**Fbxl16 – F-box/LRR-repeat protein 16 in Rattus norvegicus**

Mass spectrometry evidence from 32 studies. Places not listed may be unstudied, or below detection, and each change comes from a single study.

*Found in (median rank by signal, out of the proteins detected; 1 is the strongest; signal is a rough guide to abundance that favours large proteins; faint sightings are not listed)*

medial amygdala | #1200 of 4500 (1 study)
frontal cortex | #1500 of 5800 (2 studies, 1100 to 1800)
lateral septum | #1200 of 3800 (1 study)
hippocampus | #1500 of 4200 (10 studies, middle half 1300 to 1700)
neocortex | #1300 of 3300 (1 study)
medial prefrontal cortex | #1600 of 4500 (1 study)
cerebellum molecular layer | #2100 of 5100 (1 study)
cerebral cortex | #1800 of 3900 (1 study)
brain | #1700 of 3200 (7 studies, 860 to 2500)
nucleus accumbens | #2500 of 5900 (2 studies, 2400 to 2500)
spinal cord | #2900 of 6000 (2 studies, 2700 to 3100)
INS-1 832/13 cells | #2200 of 3200 (1 study)
cerebellar white matter | #3200 of 4900 (1 study)
INS-1E cells | #4700 of 10000 (1 study)
cultured neuronal cells | #4100 of 6300 (1 study)
neurointermediate lobe of pituitary | #5100 of 7800 (1 study)

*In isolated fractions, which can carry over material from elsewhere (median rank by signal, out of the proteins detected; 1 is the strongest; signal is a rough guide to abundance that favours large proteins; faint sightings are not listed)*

striatum, membranes | #680 of 2400 (1 study)
frontal cortex, synaptosomes | #1600 of 6700 (1 study)

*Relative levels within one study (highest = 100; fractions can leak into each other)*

fractions of INS-1E cells: cytoplasm 100, whole 33, nucleus 8, membranes 4

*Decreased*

rat INS-1E insulinoma cells | thapsigargin 200 nM (16 h) vs untreated | 1.8x (n=2)
rat INS-1E insulinoma cells | thapsigargin 200 nM (24 h) vs untreated | 2.4x (n=2)

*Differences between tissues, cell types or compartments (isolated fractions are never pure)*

Rattus norvegicus INS-1E cells | cytoplasm vs total lysate | 2.3x higher (n=3)
Rattus norvegicus INS-1E cells | membrane fraction vs total lysate | 10x lower (n=3)
Rattus norvegicus INS-1E cells | nucleus vs total lysate | 4.5x lower (n=3)
Rattus norvegicus | liver vs brain | quantified only in brain (n=8, technical repeats)